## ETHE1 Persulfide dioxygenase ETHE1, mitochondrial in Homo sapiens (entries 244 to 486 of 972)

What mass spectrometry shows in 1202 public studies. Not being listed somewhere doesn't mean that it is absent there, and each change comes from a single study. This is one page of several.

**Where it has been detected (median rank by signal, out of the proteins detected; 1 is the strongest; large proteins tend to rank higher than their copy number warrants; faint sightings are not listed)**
* N/TERT-1 keratinocytes [no. 1400 of 6900 (1 study)]
* hTERT RPE-1 cells [no. 1400 of 7100 (3 studies, 680 to 2900)]
* trophoblast stem cells [no. 1200 of 5200 (2 studies, 1100 to 1400)]
* A375 cells [no. 1300 of 5800 (15 studies, middle half 790 to 1500)]
* cultured adipocytes [no. 1300 of 6000 (1 study)]
* astrocytes [no. 1100 of 4000 (3 studies, 830 to 1600)]
* DKFZ-BT40 cells [no. 1300 of 5600 (1 study)]
* SIG-M5 cells [no. 1300 of 5800 (1 study)]
* H1688 cells [no. 800 of 2200 (1 study)]
* breast tumor [no. 1100 of 4100 (7 studies, 250 to 2400)]
* internal thoracic artery endothelial cells [no. 950 of 3000 (1 study)]
* RS4;11 cells [no. 1300 of 5800 (1 study)]
* Capan-2 cells [no. 1000 of 3700 (2 studies, 900 to 1200)]
* C-28/I2 cells [no. 1100 of 3800 (1 study)]
* placenta [no. 690 of 1600 (3 studies, 670 to 940)]
* skin mast cells [no. 940 of 2900 (1 study)]
* patient-derived tumoroids [no. 1400 of 6600 (1 study)]
* brain microvascular endothelial cells [no. 1200 of 4900 (5 studies, 930 to 2700)]
* GP2d cells [no. 1400 of 6200 (1 study)]
* VL-17A cells [no. 1400 of 6100 (1 study)]
* H441 cells [no. 1500 of 7700 (2 studies, 1500 to 1600)]
* kidney tubulointerstitium [no. 1400 of 6800 (1 study)]
* A431/CCKBR cells [no. 1000 of 3500 (1 study)]
* A549-ACE2 cells (Homo sapiens with Severe acute respiratory syndrome-related coronavirus) [no. 1300 of 5700 (1 study)]
* CD34+ bone marrow cells [no. 1100 of 4100 (1 study)]
* A1847 cells [no. 1200 of 4400 (1 study)]
* placental villi [no. 1000 of 3200 (1 study)]
* H4 cells [no. 1300 of 5100 (1 study)]
* meningioma [no. 820 of 2100 (1 study)]
* aortic valve [no. 1100 of 3800 (1 study)]
* OE33 cells [no. 1300 of 5500 (1 study)]
* ALL-SIL cells [no. 1000 of 3300 (1 study)]
* acute myeloid leukemia cells [no. 1200 of 4300 (1 study)]
* Tig120 fibroblasts [no. 1100 of 3500 (1 study)]
* HSB-2 cells [no. 1000 of 3300 (1 study)]
* left ventricle myocardium [no. 940 of 2700 (2 studies, 730 to 1200)]
* pancreatic islets [no. 1400 of 5800 (2 studies, 1300 to 1400)]
* cancer-associated fibroblasts [no. 1500 of 6700 (2 studies, 1000 to 2000)]
* Burkitt lymphoma tumor [no. 1300 of 4900 (1 study)]
* low-grade serous ovarian carcinoma cell lines [no. 1300 of 5500 (1 study)]
* adipocytes [no. 1100 of 3700 (2 studies, 890 to 1300)]
* KG-1 cells [no. 1400 of 6000 (1 study)]
* circulating osteoprogenitor cells [no. 970 of 2900 (1 study)]
* A2780 cells [no. 1400 of 6100 (4 studies, 1200 to 2000)]
* SW48 cells [no. 1100 of 3400 (1 study)]
* brown adipocytes [no. 1000 of 3100 (1 study)]
* SK-MEL-28 cells [no. 1500 of 7000 (2 studies, 1500 to 1600)]
* OVSAHO cells [no. 1300 of 5000 (1 study)]
* HK-2 cells [no. 1300 of 4600 (2 studies, 840 to 1700)]
* ML-2 cells [no. 1400 of 5800 (1 study)]
* bone marrow plasma cells [no. 1300 of 4900 (2 studies, 890 to 1700)]
* gastric tumor tissue immune cells [no. 750 of 1600 (1 study)]
* exocrine pancreas [no. 1400 of 5800 (2 studies, 1200 to 1700)]
* HSC-6 cells [no. 1100 of 3200 (1 study)]
* nasal epithelium ALI culture (Homo sapiens with Severe acute respiratory syndrome coronavirus 2) [no. 1200 of 4300 (1 study)]
* OECM-1 cells [no. 1500 of 6700 (1 study)]
* breast [no. 1200 of 4200 (4 studies, 1100 to 1600)]
* 1321N1 cells [no. 2000 of 11000 (1 study)]
* left atrium [no. 1400 of 5300 (1 study)]
* A549 cells (Homo sapiens with Human adenovirus C serotype 5) [no. 1400 of 5600 (1 study)]
* OVCAR-8 cells [no. 1500 of 6000 (3 studies, 1000 to 2500)]
* THP-1 cells [no. 1400 of 5100 (15 studies, middle half 730 to 1700)]
* medulloblastoma tumor [no. 1700 of 8300 (1 study)]
* skin [no. 1100 of 3400 (9 studies, middle half 860 to 2000)]
* medulloblastoma [no. 1700 of 7700 (2 studies, 1600 to 1700)]
* pancreatic ductal adenocarcinoma cells [no. 720 of 1400 (1 study)]
* metastatic pancreatic ductal adenocarcinoma tumor [no. 1600 of 7000 (1 study)]
* lung tumor [no. 1300 of 4700 (5 studies, 1100 to 2300)]
* hepatocyte-like cells [no. 1100 of 3300 (1 study)]
* HUVEC-CS cells [no. 1500 of 5900 (1 study)]
* left ventricle [no. 1400 of 5000 (5 studies, 1100 to 2400)]
* prostate [no. 970 of 2500 (3 studies, 860 to 1100)]
* kidney cortex [no. 1300 of 4600 (2 studies, 1100 to 1600)]
* nasal epithelium ALI culture [no. 1300 of 4300 (1 study)]
* H226 cells [no. 1100 of 3100 (1 study)]
* Panc 10.05 cells [no. 1400 of 5500 (1 study)]
* A549 cells (Homo sapiens with Influenza B virus) [no. 1400 of 5300 (1 study)]
* AC16 cells [no. 1600 of 6500 (2 studies, 1200 to 2000)]
* MNT-1 cells [no. 1500 of 5800 (2 studies, 670 to 2300)]
* HPDE cells [no. 980 of 2500 (1 study)]
* differentiated neural progenitor cells [no. 1500 of 5900 (1 study)]
* lymph node [no. 880 of 2000 (1 study)]
* endothelial cells [no. 1000 of 2700 (2 studies, 260 to 1800)]
* high-grade glioma [no. 1200 of 3500 (2 studies, 980 to 1300)]
* MEG-01 cells [no. 1700 of 7300 (2 studies, 440 to 2900)]
* pleura [no. 1500 of 5500 (1 study)]
* kidney tubular epithelial cells [no. 1900 of 9200 (1 study)]
* adipose tissue mast cells [no. 1100 of 3000 (1 study)]
* PC-3 cells [no. 1500 of 5800 (10 studies, middle half 1300 to 1900)]
* OKF6/TERT1 cells [no. 1300 of 4100 (1 study)]
* HaCaT cells [no. 1100 of 3200 (8 studies, middle half 890 to 1500)]
* HFF cells infected with parasites (Toxoplasma gondii with Homo sapiens) [no. 1300 of 4000 (1 study)]
* DLD-1 cells [no. 1300 of 4200 (8 studies, middle half 1100 to 1800)]
* ARPE-19 cells [no. 1600 of 6600 (2 studies, 1200 to 2000)]
* pancreatic duct-like organoids [no. 1400 of 5200 (2 studies, 1300 to 1600)]
* BT-474 cells [no. 1500 of 5800 (4 studies, 470 to 3300)]
* NCM460 cells [no. 740 of 1300 (1 study)]
* kidney [no. 1100 of 3100 (8 studies, middle half 810 to 1300)]
* A549 cells [no. 1600 of 6300 (26 studies, middle half 1100 to 1900)]
* THP-1 macrophages (Homo sapiens with Vaccinia virus) [no. 1700 of 7200 (1 study)]
* LNCaP cells [no. 1600 of 6000 (7 studies, 1200 to 3600)]
* OCI-AML2 cells [no. 1500 of 5200 (2 studies, 1200 to 1800)]
* iPSC-derived midbrain progenitor cells [no. 1700 of 6700 (1 study)]
* mesangial cells [no. 1700 of 6800 (1 study)]
* synovial fibroblasts [no. 1300 of 4100 (2 studies, 1200 to 1400)]
* SD-1 cells [no. 1500 of 5700 (1 study)]
* valve interstitial cells [no. 1800 of 7600 (1 study)]
* alveolar type 2 epithelial cells [no. 1000 of 2600 (1 study)]
* gastric tumor tissue [no. 790 of 1500 (1 study)]
* H1299 cells [no. 1800 of 7500 (2 studies, 860 to 2700)]
* U2OS cells [no. 1400 of 5000 (17 studies, middle half 1200 to 2100)]
* carotid atherosclerotic plaque [no. 1400 of 4400 (1 study)]
* cultured cancer cells [no. 1900 of 8300 (1 study)]
* HPAC cells [no. 1000 of 2400 (3 studies, 890 to 1400)]
* MFM223 and MDA-MB-231 cells [no. 1700 of 6900 (1 study)]
* Mono-Mac-6 cells [no. 1600 of 6000 (1 study)]
* umbilical vein endothelial cells [no. 1600 of 5600 (4 studies, 970 to 2900)]
* stratum corneum [no. 1200 of 3500 (1 study)]
* OV231 cells [no. 1800 of 7200 (1 study)]
* RD cells [no. 1800 of 7700 (2 studies, 1700 to 2000)]
* JeKo-1 cells [no. 1600 of 5500 (1 study)]
* HMC3 cells [no. 1900 of 8100 (2 studies, 1200 to 2500)]
* HGEK-16 gingival keratinocytes (Homo sapiens with Aggregatibacter aphrophilus) [no. 1200 of 3300 (1 study)]
* HEK293 Flp-In cells [no. 1900 of 8400 (1 study)]
* Hs 766T cells [no. 1000 of 2400 (2 studies, 770 to 1300)]
* liver spheroids [no. 1300 of 3700 (2 studies, 700 to 1900)]
* pancreatic neuroendocrine neoplasm [no. 1800 of 7000 (1 study)]
* MOLT-16 cells [no. 1200 of 3400 (1 study)]
* fibroblasts (Homo sapiens with human cytomegalovirus) [no. 1700 of 6600 (1 study)]
* HCT116 cells [no. 1600 of 5400 (32 studies, middle half 1300 to 1900)]
* DU145 cells [no. 1700 of 6200 (2 studies, 1600 to 1800)]
* T cells [no. 1300 of 3700 (7 studies, 480 to 2900)]
* colon submucosa/wall [no. 1200 of 3000 (1 study)]
* lung microvascular endothelial cells [no. 1500 of 4600 (1 study)]
* HGEK-16 gingival keratinocytes (Homo sapiens with Aggregatibacter actinomycetemcomitans) [no. 1200 of 3300 (1 study)]
* lung alveoli [no. 890 of 1700 (1 study)]
* mature scar [no. 820 of 1400 (1 study)]
* HPAF-II cells [no. 1100 of 2700 (3 studies, 390 to 2700)]
* pancreas [no. 1500 of 4500 (5 studies, 390 to 2100)]
* melanoma [no. 1900 of 7300 (3 studies, 900 to 1900)]
* bladder cancer cell lines [no. 1500 of 4900 (1 study)]
* fibroblasts (Homo sapiens with Murine respirovirus) [no. 1900 of 7300 (1 study)]
* MelJuSo cells [no. 1600 of 5000 (2 studies, 1300 to 1800)]
* glomerulus [no. 940 of 1800 (4 studies, 790 to 1800)]
* OMM2.3 cells [no. 1300 of 3300 (1 study)]
* neural stem cells [no. 2000 of 8400 (2 studies, 1200 to 2900)]
* iPSC-derived cardiomyocytes [no. 1800 of 6400 (4 studies, 1200 to 4200)]
* CD8+ T cells [no. 1100 of 2400 (4 studies, 880 to 1300)]
* CHLA-266 cells [no. 1200 of 2700 (1 study)]
* U251 cells [no. 1600 of 5400 (3 studies, 1400 to 2300)]
* epithelium overlying fibroblastic foci [no. 1100 of 2500 (1 study)]
* NCI-H1568 cells [no. 1900 of 7200 (1 study)]
* RERF-LC-KJ cells [no. 1300 of 3300 (1 study)]
* Jurkat cells [no. 1800 of 6500 (13 studies, middle half 1400 to 2500)]
* bone marrow mesenchymal stem cells [no. 1400 of 4000 (3 studies, 970 to 3100)]
* appendix [no. 1000 of 2000 (1 study)]
* tumor [no. 1800 of 6200 (1 study)]
* HUVEC [no. 1800 of 6500 (5 studies, 590 to 2700)]
* adrenal gland [no. 1800 of 6300 (3 studies, 730 to 1900)]
* honeycomb cyst airway [no. 1400 of 3500 (1 study)]
* SF188 cells [no. 1200 of 2800 (1 study)]
* MM6 cells [no. 1800 of 5900 (1 study)]
* Huh7 cells [no. 1900 of 7300 (10 studies, middle half 1400 to 2700)]
* MKN cells [no. 1100 of 2200 (1 study)]
* cerebral organoids [no. 1800 of 6100 (7 studies, 1500 to 3600)]
* Purkinje cells [no. 1300 of 3400 (1 study)]
* gastric tumor stroma [no. 900 of 1500 (1 study)]
* GAMG cells [no. 2000 of 7400 (1 study)]
* C3A cells [no. 1400 of 3400 (1 study)]
* tear fluid [no. 1200 of 2700 (4 studies, 780 to 1800)]
* pancreatic cancer cell lines [no. 1400 of 3500 (1 study)]
* foreskin fibroblasts [no. 1300 of 3000 (3 studies, 900 to 1400)]
* heart left ventricle [no. 1700 of 5500 (3 studies, 1500 to 1900)]
* coronary artery smooth muscle cells [no. 1400 of 3600 (2 studies, 1200 to 1600)]
* PEO1 cells [no. 1800 of 6300 (1 study)]
* SK-N-SH cells (Homo sapiens with Severe acute respiratory syndrome coronavirus 2) [no. 1600 of 4600 (1 study)]
* HGEK-16 gingival keratinocytes (Homo sapiens with Aggregatibacter aphrophilus with Aggregatibacter actinomycetemcomitans) [no. 1300 of 3300 (1 study)]
* vertebra [no. 1800 of 5700 (1 study)]
* stem cell-derived islets [no. 1600 of 4700 (1 study)]
* intervertebral disc (Homo sapiens with Mycobacterium tuberculosis) [no. 880 of 1400 (1 study)]
* umbilical cord blood [no. 1100 of 2200 (1 study)]
* heart [no. 1200 of 2800 (5 studies, 900 to 1900)]
* cytotrophoblast progenitor cells [no. 1300 of 2900 (1 study)]
* colorectal cancer organoids [no. 1600 of 4600 (4 studies, 240 to 3000)]
* luminal progenitor cells [no. 1800 of 5800 (1 study)]
* white matter [no. 1700 of 5200 (2 studies, 1400 to 2100)]
* ocular surface [no. 950 of 1600 (1 study)]
* thyroid [no. 1100 of 2100 (2 studies, 930 to 1200)]
* lung [no. 1500 of 4000 (8 studies, middle half 1400 to 1700)]
* SUM159PT cells [no. 1800 of 5600 (6 studies, 790 to 2800)]
* granulosa cells [no. 1600 of 4600 (3 studies, 1200 to 1800)]
* T24 cells [no. 1600 of 4400 (4 studies, 1100 to 2000)]
* BT-20 cells [no. 1900 of 6000 (2 studies, 1500 to 2300)]
* SCC13 cells [no. 1600 of 4400 (1 study)]
* OPM-2 cells [no. 2200 of 8100 (1 study)]
* skeletal muscle fibers [no. 1200 of 2400 (3 studies, 810 to 1600)]
* PL45 cells [no. 1200 of 2500 (1 study)]
* pancreatic stroma [no. 1800 of 5300 (1 study)]
* HT-1080 cells [no. 2200 of 8200 (3 studies, 1200 to 4100)]
* prostate tumor orthograft (Homo sapiens with Mus musculus) [no. 1300 of 3000 (1 study)]
* skeletal muscle [no. 1400 of 3200 (7 studies, 640 to 1800)]
* right ventricle myocardium [no. 1300 of 2600 (1 study)]
* urothelial cells [no. 2100 of 7500 (1 study)]
* OVCAR-3 cells [no. 2300 of 8700 (2 studies)]
* ES-2 cells [no. 1700 of 4800 (1 study)]
* NB1 cells [no. 2200 of 8300 (2 studies, 1400 to 3100)]
* urothelial cells (Homo sapiens with BK polyomavirus) [no. 2100 of 7500 (1 study)]
* brainstem [no. 1600 of 4000 (1 study)]
* nasal mucosa [no. 1600 of 4000 (1 study)]
* BJ fibroblasts [no. 1200 of 2500 (1 study)]
* amnion [no. 1100 of 2100 (1 study)]
* telencephalic organoids [no. 1900 of 5900 (1 study)]
* U1 cells (Homo sapiens with Human immunodeficiency virus 1) [no. 2000 of 6400 (1 study)]
* oral squamous cell carcinoma tissue [no. 1000 of 1700 (1 study)]
* brain organoids (Homo sapiens with Oropouche virus) [no. 1800 of 5200 (1 study)]
* A549-hACE2 cells [no. 2000 of 6700 (1 study)]
* 92-1 cells [no. 1400 of 2900 (1 study)]
* neurons [no. 1900 of 5800 (1 study)]
* myotubes [no. 1500 of 3700 (2 studies, 1200 to 1900)]
* LGG275 astrocytoma cells [no. 1800 of 5300 (1 study)]
* HFFF-TERT fibroblasts [no. 2100 of 6900 (2 studies, 1700 to 2500)]
* MDA-MB-231 cells [no. 1700 of 4400 (32 studies, middle half 1300 to 2200)]
* retinal pigment epithelium [no. 2100 of 7100 (1 study)]
* PLB-985 cells [no. 1900 of 5900 (1 study)]
* DAOY cells [no. 1900 of 5900 (2 studies, 1800 to 2100)]
* HGEK-16 gingival keratinocytes [no. 1400 of 3100 (1 study)]
* MKN45 cells [no. 1200 of 2400 (1 study)]
* 451Lu cells [no. 1600 of 4000 (1 study)]
* HFFF-TERT fibroblasts (Homo sapiens with Vaccinia virus) [no. 2100 of 6900 (2 studies, 1800 to 2500)]
* thymus [no. 1400 of 3100 (1 study)]
* epidermis [no. 1200 of 2300 (3 studies, 630 to 1600)]
* hippocampal graft (Homo sapiens with Mus musculus) [no. 2200 of 7600 (1 study)]
* A549-hACE2 cells (Homo sapiens with Severe acute respiratory syndrome coronavirus 2) [no. 2100 of 6700 (1 study)]
* MM.1S cells [no. 1900 of 5600 (8 studies, middle half 1600 to 2600)]
* MRC-5 cells [no. 2000 of 5900 (1 study)]
* WI-38 cells [no. 1300 of 2500 (1 study)]
* olfactory mucosa [no. 1500 of 3300 (1 study)]
* mesenchymal stem cells [no. 1800 of 4800 (4 studies, 730 to 2000)]
* skin-derived mast cells [no. 1700 of 4100 (1 study)]
* iPSC-derived neurons [no. 2200 of 6900 (5 studies, 1400 to 2800)]
* EGI-1 cells [no. 2000 of 5800 (1 study)]
* cerebral cortex [no. 2000 of 5600 (3 studies, 1500 to 3300)]
* HFFF2 cells (Homo sapiens with Human betaherpesvirus 5) [no. 2200 of 6800 (1 study)]